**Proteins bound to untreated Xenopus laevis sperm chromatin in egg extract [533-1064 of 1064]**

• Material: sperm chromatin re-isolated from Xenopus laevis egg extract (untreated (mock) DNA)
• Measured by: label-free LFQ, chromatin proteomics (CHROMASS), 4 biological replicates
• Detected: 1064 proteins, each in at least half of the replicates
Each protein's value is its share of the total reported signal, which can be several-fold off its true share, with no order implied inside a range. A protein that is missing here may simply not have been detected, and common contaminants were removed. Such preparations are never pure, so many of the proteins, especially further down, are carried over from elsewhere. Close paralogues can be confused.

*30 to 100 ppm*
symbol	protein
alyref-b	THO complex subunit 4-B
apex1	DNA-(apurinic or apyrimidinic site) lyase
arpc1a-b	Actin-related protein 2/3 complex subunit 1A-B
aurka-b	Aurora kinase A-B
camk2g	Calcium/calmodulin-dependent protein kinase II gamma J subunit
cdc7	Protein kinase Cdc7
cetn1	Cetn2-prov protein
cirh1a	MGC52698 protein
ckb	creatine kinase
csnk2a1	Casein kinase II subunit alpha
csrp2	MGC86339 protein
ctbp1	C-terminal-binding protein 1
cul1	MGC115014 protein
dbf4b	Protein DBF4 homolog B
dbi	Dbia protein
dctn1	Dynactin subunit 1
dnajb6-a/dnajb6-b	DnaJ homolog subfamily B member 6-A
dpy30	MGC79089 protein
dync1i2	Cytoplasmic dynein 1 intermediate chain 2
dync1li1	Cytoplasmic dynein light-intermediate chain 1
eef1b	Elongation factor 1-beta
eftud2	MGC53479 protein
eme2	Uncharacterized protein
fam76b	Uncharacterized protein
fbl	rRNA 2'-O-methyltransferase fibrillarin
fen1-a	Flap endonuclease 1-A
fmn2	Formin-2
FSCN1	Fascin
ftcd	Uncharacterized protein
grhpr.2	LOC398508 protein
gtf3c4	General transcription factor 3C polypeptide 4
hmg-17	High mobility group HMG-17
hnrnpa1	Uncharacterized protein
hspa1l	Hsc70 protein
Hus1	Checkpoint protein Hus1
igf2bp3-a/igf2bp3-b	Insulin-like growth factor 2 mRNA-binding protein 3-A
ints12	Integrator complex subunit 12
kars	Lysine--tRNA ligase
kdm1a	Lysine-specific histone demethylase
kif4	Chromosome-associated kinesin KIF4
leo1	RNA polymerase-associated protein LEO1
lmnb1.S	Lamin-B1.S
lmnb2.L	Lamin-B2.L
LOC100036795	DNA (cytosine-5)-methyltransferase
LOC100036819	LOC100036819 protein
LOC100049142	LOC100049142 protein
LOC100127332	Proteasome subunit beta type
LOC100137676	U3 small nucleolar RNA-interacting protein 2
LOC397716	Proteasome subunit beta type
LOC398447	WD repeat-containing protein 43
LOC398471	LOC398471 protein
LOC414700	WD repeat-containing protein 48
LOC445881	LOC445881 protein
LOC496036	Uncharacterized protein LOC496036 isoform X1
LOC733200	LOC733200 protein
mbd2	Methyl-CpG binding protein MBD2
mbtd1	MBT domain-containing protein 1
mcm2	DNA replication licensing factor mcm2
mcm5-a/mcm5-b	DNA replication licensing factor mcm5-A
mcm7-b/mcm7-a	DNA replication licensing factor mcm7-B
mdc1	Mediator of DNA damage checkpoint protein 1
mdh1	Malate dehydrogenase
meaf6	Chromatin modification-related protein MEAF6
med15	Mediator of RNA polymerase II transcription subunit 15
men1	Uncharacterized protein
MGC114996	MGC114996 protein
MGC130644	MGC130644 protein
MGC130867	MGC130867 protein
MGC132180	Proteasome subunit alpha type
MGC78845	MGC78845 protein
MGC82172	MGC82172 protein
MGC82602	MGC82602 protein
MGC82636	MGC82636 protein
MGC85066	MGC85066 protein
mprip	Protein outspread isoform X1
msl3	LOC494864 protein
mum1	PWWP domain-containing DNA repair factor 3A isoform X1
MUS81	Uncharacterized protein
myst2	Histone acetyltransferase
nbn.L	Nibrin
nkap	MGC154512 protein
NO29	Nucleoplasmin-like protein NO29
nol11	LOC100037077 protein
nol8	Nucleolar protein 8
nsmce4a	LOC100158435 protein
nup214	Nucleoporin CAN
paxip1	PAX-interacting protein 1
pgam2	Phosphoglycerate mutase
pgk1	Phosphoglycerate kinase
phr	CPD photolyase-like
pias4	LOC494663 protein
pold2	DNA polymerase delta subunit 2
POLD3	POLD3 protein
polr2b	DNA-directed RNA polymerase subunit beta
polr2h	DNA-directed RNA polymerases I, II, and III subunit RPABC3
polr2l.1	Polr2l protein
pou2f1/pou2f3.L/pou2f3.S	POU domain, class 2, transcription factor 1
ppih	Peptidyl-prolyl cis-trans isomerase
ppp1ca	Serine/threonine-protein phosphatase
ppp1r2	LOC100036887 protein
ppp2cb	Serine/threonine-protein phosphatase
ppp2r1b	Ppp2r1b protein
PRDX2	Peroxiredoxin 2
prpf19	Pre-mRNA-processing factor 19
prpf4	Pre-mRNA processing factor 4 L homeolog isoform X1
prpf6	MGC80263 protein
psma2	Proteasome subunit alpha type-2
psma6	Proteasome subunit alpha type
psmb7	Proteasome subunit beta type
rad1	Checkpoint protein
rad9a	PCNA-like DNA checkpoint protein Rad9
rbbp5	Rbbp5-prov protein
rcor2	REST corepressor 2
rnaseh2b	Ribonuclease H2 subunit B
rnps1-a/rnps1-b	RNA-binding protein with serine-rich domain 1-A
rpl12	Rpl12-prov protein
rpl13	60S ribosomal protein L13
rpl18-b	Large ribosomal subunit protein eL18B
rpl18a	60S ribosomal protein L18a
rpl19	Large ribosomal subunit protein eL19
rpl27a	Large ribosomal subunit protein uL15
rpl29	60S ribosomal protein L29
rpl30	MGC82844 protein
rpl31	Large ribosomal subunit protein eL31
rpl35a	Large ribosomal subunit protein eL33
rpl9	Uncharacterized protein
rplp0	60S acidic ribosomal protein P0
rplp2	MGC154377 protein
rps10	Small ribosomal subunit protein eS10
rps4	Small ribosomal subunit protein eS4
rps6	Small ribosomal subunit protein eS6
sae1	SUMO-activating enzyme subunit 1
septin7	Septin-7
sf3b5	MGC131202 protein
skic8	Superkiller complex protein 8
Smarcd1	Smarcd1 protein
smc1b	Structural maintenance of chromosomes protein
snrpd2	Uncharacterized protein
stip1	Stress-induced-phosphoprotein 1
supt3h	MGC84129 protein
supt7l	STAGA complex 65 subunit gamma
suv39h2	Histone-lysine N-methyltransferase
taf6l	MGC80584 protein
terf2ip	Telomeric repeat-binding factor 2-interacting protein 1
thoc3	THO complex subunit 3
ticrr	Treslin
tktl2	MGC69114 protein
traip	E3 ubiquitin-protein ligase TRAIP
ubqln4.S	Ubiquilin 4 S homeolog
usp1	MGC81700 protein
usp48	Uncharacterized protein
usp7.L	Ubiquitin carboxyl-terminal hydrolase 7
utp15	U3 small nucleolar RNA-associated protein 15 homolog
vdac3	MGC81430 protein
vegt-a	T-box protein VegT-A
wapl	Uncharacterized protein
wdr5	Wdr5-prov protein
wdr75	WD repeat-containing protein 75
wdr89	MGC80446 protein
wrap53	Telomerase Cajal body protein 1
XELAEV_18002431mg	Uncharacterized protein
XELAEV_18008548mg	Uncharacterized protein
XELAEV_18011670mg	Uncharacterized protein
XELAEV_18012516mg	Chromatin modification-related protein MEAF6
XELAEV_18013698mg	transcription factor SPT20 homolog isoform X1
XELAEV_18014433mg	Importin subunit alpha
XELAEV_18015814mg	Cyclin-T1
XELAEV_18018020mg	Pyruvate kinase
XELAEV_18019859mg	Cat eye syndrome critical region protein 2
XELAEV_18022663mg	Uncharacterized protein
XELAEV_18023945mg	Protein B4-like
XELAEV_18024337mg	Uncharacterized protein
XELAEV_18025533mg	Ubinuclein-2 isoform X1
XELAEV_18026673mg	Bifunctional lysine-specific demethylase and histidyl-hydroxylase
XELAEV_18026823mg	Uncharacterized protein
XELAEV_18027026mg	Uncharacterized protein
XELAEV_18028033mg	14-3-3 protein theta
XELAEV_18028081mg	Uncharacterized protein
XELAEV_18030524mg	Uncharacterized protein
XELAEV_18033401mg	Uncharacterized protein
XELAEV_18033797mg	Large ribosomal subunit protein uL30
XELAEV_18035111mg	[histone H3]-dimethyl-L-lysine(36) demethylase
XELAEV_18036811mg	Uncharacterized protein
XELAEV_18038639mg	Uncharacterized protein gcna.L isoform X1
XELAEV_18039070mg	Uncharacterized protein
XELAEV_18039132mg	Uncharacterized protein
XELAEV_18040895mg	Zinc finger protein 687
XELAEV_18041172mg	Uncharacterized protein
XELAEV_18041273mg	Serine/threonine-protein kinase VRK1
XELAEV_18043845mg	Uncharacterized protein
XELAEV_18044454mg	Cyclin-T2 isoform X1
xnf7	Nuclear factor 7, brain
XNop56	XNop56 protein
xrcc6	LOC398357 protein
ybx2-a	Y-box-binding protein 2-A
ywhab-b/ywhab-a	14-3-3 protein beta/alpha-B
znf217	LOC398381 protein
znf250	MGC82760 protein
znf518a	Zinc finger protein 518A

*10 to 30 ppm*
symbol	description
A5D8N3	HTH CENPB-type domain-containing protein
actr6	LOC100037212 protein
ahctf1	Protein ELYS
ahcy-b/ahcy-a	Adenosylhomocysteinase B
aldoc	Fructose-bisphosphate aldolase
anp32a	Acidic leucine-rich nuclear phosphoprotein 32 family member A
arglu1	Arginine and glutamate-rich protein 1
arl14ep	MGC115732 protein
arpc1b-b	Actin-related protein 2/3 complex subunit 1B-B
arpc5-a	Actin-related protein 2/3 complex subunit 5-A
atxn7l3	Ataxin-7-like protein 3
brd4-b	Bromodomain-containing protein 4B
brip1.L	Fanconi anemia group J protein homolog
cand1	MGC83065 protein
ccdc124-a	Coiled-coil domain-containing protein 124-A
ccdc62	Coiled-coil domain containing 62 L homeolog
ccdc71	MGC69013 protein
ccdc71l	Coiled-coil domain-containing protein 71L
cct5	Cct5-prov protein
cdc26	Uncharacterized protein
cdc45	Cell division control protein 45 homolog
cdk2	Cyclin-dependent kinase 2
Cds1	Protein kinase Cds1
cenpe	Centromere-associated protein E
cenpk	Centromere protein K
cetn3	Centrin 3
cgn	Cingulin
cndp2-prov	CNDP dipeptidase 2 (Metallopeptidase M20 family)
coro2b	Coronin-2B
csnk1d	Casein kinase I isoform delta
dars	MGC80207 protein
ddx41	Uncharacterized protein
dna2	DNA replication ATP-dependent helicase/nuclease DNA2
dnajc9	MGC85182 protein
dnmt1	DNA (cytosine-5)-methyltransferase
dynlrb1	Dynein light chain roadblock
edf1	Endothelial differentiation-related factor 1 homolog
eef1g-a	Elongation factor 1-gamma-A
eef2.1.L	Elongation factor 2
efhd1	MGC80733 protein
eif6	Eukaryotic translation initiation factor 6
etaa1	MGC81344 protein
fancg	Fanconi anemia complementation group G
fancm	Fanconi anemia protein
fignl1	Fidgetin-like protein 1
gins2	DNA replication complex GINS protein PSF2
gmnn	GMNN protein
gpi	Glucose-6-phosphate isomerase
grwd1	Grwd-pending-prov protein
gsn	LOC397895 protein
gtf2f1	General transcription factor IIF subunit 1
gtf2f2	General transcription factor IIF subunit 2
gtf2h5	Uncharacterized protein
hba-l5	MGC82702 protein
hdac2	Histone deacetylase
hmgn2	MGC64395 protein
hnrnpc	Heterogeneous nuclear ribonucleoprotein C
hspa5	Endoplasmic reticulum chaperone BiP
ints6-b	Integrator complex subunit 6-B
kif2a	Kinesin-like protein KIF2A
kpnb1	Importin subunit beta
krt18-a	Keratin, type I cytoskeletal 18-A
l3mbtl3	MGC131153 protein
lap3	MGC81140 protein
LOC100036792	MICOS complex subunit MIC60
LOC100049128	LOC100049128 protein
LOC100158305	Kinesin-like protein
LOC100158385	LOC100158385 protein
LOC398455	LOC398455 protein
LOC414678	LOC414678 protein
LOC443613	LOC443613 protein
LOC495052	Inhibitor of growth protein
LOC733293	Partner and localizer of BRCA2
mcm10	Protein MCM10 homolog
med11	Mediator of RNA polymerase II transcription subunit 11
MED16	Mediator of RNA polymerase II transcription subunit 16
med22	Mediator of RNA polymerase II transcription subunit 22
med23	Mediator of RNA polymerase II transcription subunit 23
med4	Mediator of RNA polymerase II transcription subunit 4
med8-a/med8-b	Mediator of RNA polymerase II transcription subunit 8-A
mfap1	Mfap1-prov protein
MGC115599	MGC115599 protein
MGC115694	MGC115694 protein
MGC131041	Uncharacterized protein LOC734930 isoform X5
MGC64293	Profilin
MGC79131	MGC79131 protein
MGC80163	MGC80163 protein
MGC80893	TATA-box binding protein associated factor 15 S homeolog isoform X1
MGC82327	MGC82327 protein
MGC83233	MGC83233 protein
mlh1	DNA mismatch repair protein MutL-homolog 1
myef2	Myelin expression factor 2 L homeolog isoform X3
nap1l1-a	Nucleosome assembly protein 1-like 1-A
nap1l1-b	Nucleosome assembly protein 1-like 1-B
ncbp1-a	Nuclear cap-binding protein subunit 1-A
nme2	Nucleoside diphosphate kinase A1
nploc4	Npl4 protein
nup155	Nup155-prov protein
nup35	Nucleoporin NUP53
oip5	Protein Mis18-beta
pa2g4	MGC80858 protein
pagr1	MGC154407 protein
park7	
polr2a	DNA-directed RNA polymerase subunit
polr2c	MGC81245 protein
polr2k	Polr2ka protein
PP2A	Phosphorylase phosphatase
ppib	Peptidyl-prolyl cis-trans isomerase
ppp2ca	Serine/threonine-protein phosphatase
ppp2r5a	Serine/threonine protein phosphatase 2A regulatory subunit
ppp2r5e	Serine/threonine protein phosphatase 2A regulatory subunit
ppp3cc	Serine/threonine-protein phosphatase
ppp4c	Serine/threonine-protein phosphatase 4 catalytic subunit
ppp4r2-a/ppp4r2-b	Serine/threonine-protein phosphatase 4 regulatory subunit 2-A
psmb4	Proteasome subunit beta type-4
psmc2	26S proteasome regulatory subunit 7
psmc3-a/psmc3-b	26S proteasome regulatory subunit 6A-A
psmc4	Psmc4 protein
psmd11	Uncharacterized protein
Q501Q2	Homeotic protein spalt-major
rad17	Rad17 protein
rad51-b	DNA repair protein RAD51 homolog B
rcor1	REST corepressor 1
rfwd3.S	E3 ubiquitin-protein ligase rfwd3.S
rnf2-b/rnf2-a	E3 ubiquitin-protein ligase RING2-B
rpl10	Rpl10-prov protein
rpl13a	Rpl13a-prov protein
rpl14	MGC83076 protein
rpl17	MGC78885 protein
rpl21	MGC64285 protein
rpl24	MGC85232 protein
rpl32	MGC85374 protein
rpl35	MGC116425 protein
rpl36a	Uncharacterized protein
rpl37a	Large ribosomal subunit protein eL43
rpl7a	MGC80199 protein
rpp30	Ribonuclease P protein subunit p30
rps11	Small ribosomal subunit protein uS17
rps12	Small ribosomal subunit protein eS12
rps16	Rps16 protein
rps2	Rps2e protein
rps21	Small ribosomal subunit protein eS21
rps28p9	MGC85550 protein
rps3a-a/rps3a-b	Small ribosomal subunit protein eS1A
rps9	Rps9-prov protein
rrn3	LOC443681 protein
sap18	MGC85051 protein
sept2-a/sept2-b	Septin-2A
Sfrs1	Sfrs1 protein
smarca2	Probable global transcription activator SNF2L2 isoform X3
smarcd2	MGC86299 protein
snd1	2e999-prov protein
snrpa1	MGC81833 protein
sod1-a	Superoxide dismutase [Cu-Zn] A
sox15.L	SOX-D
sox3-a	Transcription factor Sox-3-A
sox3-b	Transcription factor Sox-3-B
spin1	MGC115436 protein
srcap	Helicase SRCAP isoform X1
srsf5	Serine/arginine-rich splicing factor 5
srsf9	LOC495254 protein
ssb-b	Lupus La protein homolog B
supt5h	Transcription elongation factor SPT5
tada3-a/tada3-b	Transcriptional adapter 3-A
taf10	Taf10b protein
tbl1xr1-a/tbl1xr1-b	F-box-like/WD repeat-containing protein TBL1XR1-A
tbl3	MGC69179 protein
tcf20	Transcription factor 20 isoform X2
thoc6	MGC130957 protein
thyn1	Uncharacterized protein
tmod3	Tmod3-prov protein
tpm1	Tropomyosin alpha-1 chain
tpx2-b	Targeting protein for Xklp2-B
tra2b	Transformer-2 protein homolog beta
TRF2	Telomeric repeat binding factor 2
trip12	MGC83258 protein
trrap	Uncharacterized protein
tubg1	Tubulin gamma-1 chain
uba1a	E1 ubiquitin-activating enzyme
uba2-b/uba2-a	SUMO-activating enzyme subunit 2-B
upk3a	LOC398743 protein
wdr1-b	WD repeat-containing protein 1-B
wdr18	WD repeat-containing protein 18
wdr6	tRNA (34-2'-O)-methyltransferase regulator WDR6
wdr82-a/wdr82-b	WD repeat-containing protein 82-A
wrnip1	Werner helicase interacting protein 1
XELAEV_18007630mg	SWI/SNF-related matrix-associated actin-dependent regulator of chromatin subfamily B member 1
XELAEV_18009662mg	Hepatoma-derived growth factor-related protein 2
XELAEV_18012344mg	Uncharacterized protein
XELAEV_18012395mg	Mediator of RNA polymerase II transcription subunit 14
XELAEV_18012803mg	Myb-binding protein 1A-like protein
XELAEV_18014525mg	Tyrosine-protein kinase BAZ1B
XELAEV_18018269mg	RNA guanine-N7 methyltransferase activating subunit
XELAEV_18018476mg	Uncharacterized protein
XELAEV_18018953mg	DnaJ homolog subfamily B member 1
XELAEV_18020310mg	Nuclear pore complex protein Nup133
XELAEV_18021668mg	Uncharacterized protein
XELAEV_18023598mg	Uncharacterized protein C1orf112 isoform X1
XELAEV_18023937mg	Protein SEC13 homolog
XELAEV_18024136mg	p44s10-prov protein
XELAEV_18025910mg	Sperm-specific nuclear basic protein 1
XELAEV_18026411mg	Uncharacterized protein
XELAEV_18026643mg	Centromere protein H
XELAEV_18027334mg	Uncharacterized protein
XELAEV_18027348mg	Uncharacterized protein
XELAEV_18027362mg	Uncharacterized protein
XELAEV_18027557mg	Uncharacterized protein
XELAEV_18031585mg	Telomere end-binding protein PTOP
XELAEV_18032585mg	Uncharacterized protein znf605.S
XELAEV_18032871mg	Enhancer of polycomb homolog
XELAEV_18036194mg	DNA polymerase
XELAEV_18036622mg	Structural maintenance of chromosomes protein
XELAEV_18038116mg	Uncharacterized protein
XELAEV_18038679mg	Uncharacterized protein LOC108698338
XELAEV_18038717mg	Uncharacterized protein
XELAEV_18039209mg	Uncharacterized protein
XELAEV_18042813mg	Vacuolar protein sorting-associated protein 72 homolog
XELAEV_18043218mg	Chromobox protein homolog 1
XELAEV_18044446mg	Uncharacterized protein LOC108701277 isoform X2
XELAEV_18044855mg	BRCA1 associated RING domain 1 L homeolog isoform X1
XELAEV_18045327mg	Uncharacterized protein
XELAEV_18045461mg	MGC69165 protein
XELAEV_18045881mg	Uncharacterized protein
xrpn10	26S proteasome subunit
ywhaq	Ywhaq-prov protein
zmym2	Zinc finger MYM-type protein 2

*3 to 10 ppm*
gene	protein name
aaas	Aaas-prov protein
anp32e	Acidic leucine-rich nuclear phosphoprotein 32 family member E
anxa1	Annexin
atic	MGC130953 protein
bcas2	LOC496329 protein
blm	RecQ-like DNA helicase BLM
brd2	Bromodomain-containing protein 2
capza2	MGC80246 protein
cct8	Cct8-prov protein
cdk8	Cyclin-dependent kinase 8
chek1	Serine/threonine-protein kinase Chk1
creb1	Creb1-prov protein
csn2	COP9 signalosome complex subunit 2
csn8	COP9 signalosome complex subunit 8
csnk2a2	MGC83125 protein
ddx51	Uncharacterized protein
ddx6	ATP-dependent RNA helicase ddx6
eef1g-b	Elongation factor 1-gamma-B
eif2s1	Eukaryotic translation initiation factor 2 subunit 1
eif4a3-a/eif4a3-b	Eukaryotic initiation factor 4A-III-A
eprs	LOC100158438 protein
erlin2-a	Erlin-2-A
frg1	Protein FRG1
gstm1	Glutathione S-transferase
hdgfl2	Hepatoma-derived growth factor-related protein 2
hsbp1	Hsbp1a protein
ipo5	Karyopherin-beta 3 variant
lgals3	Galectin
LOC100049737	LOC100049737 protein
LOC100126636	LOC100126636 protein
LOC100137677	LOC100137677 protein
LOC100158294	Cullin-4A
LOC100174807	LOC100174807 protein
LOC397931	Tubulin alpha chain
LOC398472	Annexin
LOC414649	Eukaryotic Translation initiation factor 4E transporter isoform X2
mcm9	DNA helicase MCM9
med17	Mediator of RNA polymerase II transcription subunit 17
MGC115064	MGC115064 protein
MGC80197	Nucleoporin NUP53
MGC80314	Thioredoxin
msl1	Uncharacterized protein
nup153	Nuclear pore complex protein Nup153
nup62	IL4I1 protein
nup88B	Nucleoporin Nup88B
ogt	Ogt-prov protein
P08776	Keratin, type II cytoskeletal 8
pabpn1-b/pabpn1-a	Polyadenylate-binding protein 2-B
paics.1	Paics-prov protein
pls3	Uncharacterized protein
pnn	Sdk2-a protein
pole	Uncharacterized protein
polr2i	DNA-directed RNA polymerase subunit
ppm1g	Ppm1g-prov protein
psmb2	Proteasome subunit beta type
psmc5	26S proteasome regulatory subunit 8
psmc6	MGC114813 protein
psmd3	26S proteasome non-ATPase regulatory subunit 3
rad51d	MGC82048 protein
rps23	MGC86316 protein
rps25	MGC82151 protein
rps3-b/rps3-a	Small ribosomal subunit protein uS3B
rrs1	Ribosome biogenesis regulatory protein
rtcb	tRNA-splicing ligase RtcB homolog
samd13	Sterile alpha motif domain-containing protein 13
siva1	LOC100037065 protein
smarcad1	Uncharacterized protein
snrpb	Small nuclear ribonucleoprotein-associated protein
srrt-b/srrt-a	Serrate RNA effector molecule homolog B
sssca1	Sssca1 protein
tada1	Transcriptional adapter 1
tagln2	Transgelin
TCP1	T-complex polypeptide 1
TPM3	TPM3 protein
u2af2	U2 snRNP auxiliary factor large subunit
ubxn7	UBX domain-containing protein 7
ung	Uracil-DNA glycosylase
vdac2	Non-selective voltage-gated ion channel VDAC2
wdr36	LOC100037126 protein
wdr77	Methylosome protein WDR77
XELAEV_18002447mg	Uncharacterized protein
XELAEV_18005139mg	Biorientation of chromosomes in cell division protein 1-like 1 isoform X4
XELAEV_18006193mg	Methyl-CpG-binding domain protein 3 isoform X5
XELAEV_18016957mg	Uncharacterized protein
XELAEV_18021360mg	Eukaryotic translation initiation factor 4E
XELAEV_180273321mg	Uncharacterized protein
XELAEV_18028269mg	Centromere protein O
XELAEV_18038338mg	Uncharacterized protein
XELAEV_18042964mg	Uncharacterized protein
xrn2	5-3 exoribonuclease
yeats4	MGC68689 protein
znf207	BUB3-interacting and GLEBS motif-containing protein ZNF207
znf318	Uncharacterized protein
znf451	MGC80407 protein

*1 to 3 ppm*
gene	protein
birc5.2-b/birc5.2-a	Baculoviral IAP repeat-containing protein 5.2-B
cct3	T-complex protein 1 subunit gamma
cul2	MGC69167 protein
LOC733154	Ubiquitin carboxyl-terminal hydrolase
LOC733268	LOC733268 protein
st13	MGC78939 protein
thg1l	tRNA(His) guanylyltransferase
wdr3	LOC443590 protein
XELAEV_18015219mg	Importin subunit alpha
XELAEV_18018578mg	U5 small nuclear ribonucleoprotein 200 kDa helicase
XELAEV_18019107mg	Uncharacterized protein
XELAEV_18047164mg	non-specific serine/threonine protein kinase
zbtb12	MGC79103 protein